**GRXS1 – Monothiol glutaredoxin-S1, mitochondrial, Oryza sativa**

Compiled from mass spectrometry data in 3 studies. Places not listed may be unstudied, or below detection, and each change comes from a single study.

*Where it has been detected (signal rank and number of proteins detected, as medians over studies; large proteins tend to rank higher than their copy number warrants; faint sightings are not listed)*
- anther — #1200 of 2000 (1 study)
- leaf (Oryza sativa with Magnaporthe oryzae) — #1400 of 2300 (1 study)
- leaf — #2200 of 5200 (2 studies, 2000 to 2400)